**lysozyme (Lyz2), Rattus norvegicus**

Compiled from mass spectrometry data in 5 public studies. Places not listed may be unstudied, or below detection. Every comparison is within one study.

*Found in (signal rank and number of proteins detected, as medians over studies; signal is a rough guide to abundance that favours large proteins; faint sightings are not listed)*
urine [rank 200 of 1900 (1 study)]
prostate [rank 880 of 3900 (1 study)]
cerebral cortex [rank 1400 of 3900 (1 study)]
hippocampus [rank 2800 of 4000 (1 study)]
right atrium [rank 3600 of 5700 (1 study)]
right ventricle [rank 3600 of 5300 (1 study)]

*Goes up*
MCAO with 1 day reperfusion vs sham, in right cerebral cortex of adult rats: 2.2x (n=4)
MCAO with 7 days reperfusion vs sham, in right cerebral cortex of adult rats: 13x (n=4)
MCAO with 14 days reperfusion vs sham, in right cerebral cortex of adult rats: 4.4x (n=4)